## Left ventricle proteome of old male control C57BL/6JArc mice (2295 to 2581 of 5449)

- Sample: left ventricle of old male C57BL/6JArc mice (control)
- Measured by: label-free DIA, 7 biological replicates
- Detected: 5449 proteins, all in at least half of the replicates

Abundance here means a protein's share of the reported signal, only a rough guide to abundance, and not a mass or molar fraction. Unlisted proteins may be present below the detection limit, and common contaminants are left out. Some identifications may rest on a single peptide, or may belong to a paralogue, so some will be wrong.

2295. Edf1 — 21 ppm
2296. Caprin1 — 21 ppm
2297. Vps13c — 21 ppm
2298. Tppp — 21 ppm
2299. Ivns1abp — 21 ppm
2300. Acaca — 21 ppm
2301. Ubfd1 — 21 ppm
2302. Btnl9 — 21 ppm
2303. Phc1 — 21 ppm
2304. Vldlr — 21 ppm
2305. Scamp1 — 21 ppm
2306. Samhd1 — 21 ppm
2307. Ppp3r1 — 21 ppm
2308. Ccdc124 — 20 ppm
2309. Arih1 — 20 ppm
2310. Camk2g — 20 ppm
2311. Lrrc57 — 20 ppm
2312. Dhrs7b — 20 ppm
2313. Ruvbl2 — 20 ppm
2314. Uqcc5 — 20 ppm
2315. Tomm5 — 20 ppm
2316. Pycr3 — 20 ppm
2317. Epb42 — 20 ppm
2318. Ralgapb — 20 ppm
2319. Atp6v0d1 — 20 ppm
2320. Ubr4 — 20 ppm
2321. Lyrm7 — 20 ppm
2322. Pcyt1a — 20 ppm
2323. Prmt1 — 20 ppm
2324. Mrpl54 — 20 ppm
2325. Pecr — 20 ppm
2326. Tnpo1 — 20 ppm
2327. Ppp2r5b — 20 ppm
2328. Cul1 — 20 ppm
2329. Mfn2 — 20 ppm
2330. Drg2 — 20 ppm
2331. Trim29 — 20 ppm
2332. Mrps35 — 20 ppm
2333. Derl1 — 20 ppm
2334. Ankrd6 — 20 ppm
2335. Efr3a — 20 ppm
2336. Eftud2 — 20 ppm
2337. Inppl1 — 20 ppm
2338. Serpina1e — 20 ppm
2339. Fam98b — 20 ppm
2340. Abcf1 — 20 ppm
2341. Eif4a3 — 20 ppm
2342. Uggt1 — 20 ppm
2343. Lipt1 — 20 ppm
2344. Mrps11 — 20 ppm
2345. Tomm34 — 20 ppm
2346. Emc4 — 20 ppm
2347. Nudt6 — 20 ppm
2348. Hnrnpul1 — 20 ppm
2349. Sdsl — 20 ppm
2350. Nploc4 — 20 ppm
2351. Pkig — 20 ppm
2352. Rnf7 — 20 ppm
2353. Ctps1 — 20 ppm
2354. Rer1 — 20 ppm
2355. Arl2 — 20 ppm
2356. Csnk2a1 — 20 ppm
2357. Timm8b — 20 ppm
2358. Ube2o — 20 ppm
2359. Mtor — 20 ppm
2360. Ddx6 — 20 ppm
2361. Cstb — 20 ppm
2362. Atxn2 — 20 ppm
2363. Nup188 — 19 ppm
2364. Bnip1 — 19 ppm
2365. Anp32e — 19 ppm
2366. Diaph1 — 19 ppm
2367. Ptcd2 — 19 ppm
2368. Ap3s2 — 19 ppm
2369. Clint1 — 19 ppm
2370. Lsm3 — 19 ppm
2371. Tacc2 — 19 ppm
2372. Klc2 — 19 ppm
2373. Gnpat — 19 ppm
2374. Gga1 — 19 ppm
2375. Pdcd6 — 19 ppm
2376. Eno2 — 19 ppm
2377. Nudt5 — 19 ppm
2378. Edc4 — 19 ppm
2379. Antxr2 — 19 ppm
2380. Vars2 — 19 ppm
2381. Mbnl2 — 19 ppm
2382. Pex3 — 19 ppm
2383. Creg1 — 19 ppm
2384. Lamtor1 — 19 ppm
2385. Irs1 — 19 ppm
2386. Prpsap1 — 19 ppm
2387. Rtn1 — 19 ppm
2388. Fhl3 — 19 ppm
2389. Ig heavy chain V region 6.96 (P18528) — 19 ppm
2390. Hspa1l — 19 ppm
2391. Cd59a — 19 ppm
2392. Mrpl27 — 19 ppm
2393. Nars2 — 19 ppm
2394. Napg — 19 ppm
2395. Mrps26 — 19 ppm
2396. Uba2 — 19 ppm
2397. Tpd52 — 19 ppm
2398. Nek7 — 19 ppm
2399. Vamp2 — 19 ppm
2400. Chmp2a — 19 ppm
2401. Xkr5 — 19 ppm
2402. Lsm12 — 19 ppm
2403. Osbpl1a — 19 ppm
2404. Vti1b — 19 ppm
2405. Nudt16 — 19 ppm
2406. Selenoo — 19 ppm
2407. Hcfc1 — 19 ppm
2408. Abcb1a — 19 ppm
2409. Cds2 — 19 ppm
2410. Vkorc1 — 19 ppm
2411. Gmppb — 19 ppm
2412. Lsm8 — 19 ppm
2413. Rbm8a — 19 ppm
2414. Rbbp7 — 19 ppm
2415. Lyplal1 — 19 ppm
2416. Skt — 19 ppm
2417. Hkdc1 — 19 ppm
2418. Wipi1 — 19 ppm
2419. Cyp4b1 — 19 ppm
2420. Emc7 — 19 ppm
2421. Tmco1 — 19 ppm
2422. Hgs — 18 ppm
2423. Upf1 — 18 ppm
2424. Lrrc47 — 18 ppm
2425. Ldah — 18 ppm
2426. Myct1 — 18 ppm
2427. Usp10 — 18 ppm
2428. Alg10b — 18 ppm
2429. Smarcb1 — 18 ppm
2430. Hacd2 — 18 ppm
2431. Ap4e1 — 18 ppm
2432. Aifm2 — 18 ppm
2433. Uros — 18 ppm
2434. Rab11fip5 — 18 ppm
2435. Tfrc — 18 ppm
2436. Kctd12 — 18 ppm
2437. Lims2 — 18 ppm
2438. Lipt2 — 18 ppm
2439. Eif4e3 — 18 ppm
2440. Uchl5 — 18 ppm
2441. Slc35b2 — 18 ppm
2442. Esyt2 — 18 ppm
2443. Arpc1b — 18 ppm
2444. Podxl — 18 ppm
2445. Sar1a — 18 ppm
2446. Eif5b — 18 ppm
2447. D3Ertd751e — 18 ppm
2448. Cacna1c — 18 ppm
2449. Smim12 — 18 ppm
2450. Acbd3 — 18 ppm
2451. Iigp1 — 18 ppm
2452. Pdlim3 — 18 ppm
2453. Ppp1r2 — 18 ppm
2454. Ap3b1 — 18 ppm
2455. Ptges3l — 18 ppm
2456. Dpysl3 — 18 ppm
2457. Pdpk1 — 18 ppm
2458. Plxnb2 — 18 ppm
2459. Cutc — 18 ppm
2460. Pnpla8 — 18 ppm
2461. Znf207 — 18 ppm
2462. Nenf — 18 ppm
2463. Ppp2r5e — 18 ppm
2464. Hacd1 — 18 ppm
2465. Trmu — 18 ppm
2466. Ace — 18 ppm
2467. Atp2b1 — 18 ppm
2468. Gnai3 — 18 ppm
2469. Grb14 — 18 ppm
2470. Chmp1b1 — 18 ppm
2471. Hsph1 — 18 ppm
2472. Plcd1 — 18 ppm
2473. Emc3 — 18 ppm
2474. Fermt3 — 18 ppm
2475. Dr1 — 18 ppm
2476. Pex11b — 18 ppm
2477. Trmt10c — 18 ppm
2478. Otud6b — 18 ppm
2479. Ltbp4 — 18 ppm
2480. Jchain — 18 ppm
2481. Trim42 — 18 ppm
2482. Anks1a — 18 ppm
2483. Tmem201 — 18 ppm
2484. Tatdn1 — 18 ppm
2485. Numa1 — 18 ppm
2486. Mlec — 18 ppm
2487. Cnn2 — 18 ppm
2488. Arl8a — 18 ppm
2489. Coa6 — 18 ppm
2490. Arhgef1 — 18 ppm
2491. Uqcc1 — 18 ppm
2492. Prorsd1 — 17 ppm
2493. Aga — 17 ppm
2494. Snrnp200 — 17 ppm
2495. Cdh5 — 17 ppm
2496. Golga4 — 17 ppm
2497. Kif3b — 17 ppm
2498. Ifi211 — 17 ppm
2499. Inpp1 — 17 ppm
2500. Ly6e — 17 ppm
2501. Flii — 17 ppm
2502. Actr10 — 17 ppm
2503. Lias — 17 ppm
2504. Uncharacterized protein FLJ45252 homolog (Q6PIU9) — 17 ppm
2505. Arhgef7 — 17 ppm
2506. Frmd4a — 17 ppm
2507. Gcat — 17 ppm
2508. Txndc12 — 17 ppm
2509. Cog6 — 17 ppm
2510. Foxred1 — 17 ppm
2511. Abcb11 — 17 ppm
2512. Hspbp1 — 17 ppm
2513. Psmb10 — 17 ppm
2514. Map1s — 17 ppm
2515. Cmas — 17 ppm
2516. Ifitm3 — 17 ppm
2517. Ppp1r13l — 17 ppm
2518. Gpam — 17 ppm
2519. Fars2 — 17 ppm
2520. Pf4 — 17 ppm
2521. Nudcd2 — 17 ppm
2522. Mrpl55 — 17 ppm
2523. Retreg1 — 17 ppm
2524. Spcs3 — 17 ppm
2525. Snx27 — 17 ppm
2526. Ccar2 — 17 ppm
2527. Smpd1 — 17 ppm
2528. Gdpd1 — 17 ppm
2529. Ester hydrolase C11orf54 homolog (Q91V76) — 17 ppm
2530. Fam114a2 — 17 ppm
2531. Plekha6 — 17 ppm
2532. Dcxr — 17 ppm
2533. Agps — 17 ppm
2534. Sec13 — 17 ppm
2535. Ca3 — 17 ppm
2536. Impdh2 — 17 ppm
2537. Celf1 — 17 ppm
2538. Tnks1bp1 — 17 ppm
2539. Tm9sf3 — 17 ppm
2540. Hdgfl3 — 17 ppm
2541. Gmppa — 17 ppm
2542. Igkv6-17 — 17 ppm
2543. Lamtor3 — 17 ppm
2544. Manba — 17 ppm
2545. Fastkd2 — 17 ppm
2546. Hectd1 — 17 ppm
2547. Cpn2 — 17 ppm
2548. Prmt5 — 17 ppm
2549. Abhd18 — 17 ppm
2550. Rheb — 17 ppm
2551. Fbxo7 — 17 ppm
2552. Tppp3 — 17 ppm
2553. Cox16 — 17 ppm
2554. Hbb-y — 16 ppm
2555. Marchf5 — 16 ppm
2556. Trnt1 — 16 ppm
2557. Vwf — 16 ppm
2558. Ric8b — 16 ppm
2559. Hmbs — 16 ppm
2560. Lipe — 16 ppm
2561. Rbm14 — 16 ppm
2562. Aldh1l2 — 16 ppm
2563. Anpep — 16 ppm
2564. Hm13 — 16 ppm
2565. Apoc1 — 16 ppm
2566. Cnpy2 — 16 ppm
2567. Prrc2c — 16 ppm
2568. Kif1c — 16 ppm
2569. Cul4a — 16 ppm
2570. Tspan9 — 16 ppm
2571. Pon3 — 16 ppm
2572. Mlf1 — 16 ppm
2573. Chchd4 — 16 ppm
2574. Ap1m1 — 16 ppm
2575. Ptpmt1 — 16 ppm
2576. Nck1 — 16 ppm
2577. Pfkfb1 — 16 ppm
2578. Rbp1 — 16 ppm
2579. Ube2v2 — 16 ppm
2580. Mob2 — 16 ppm
2581. Tefm — 16 ppm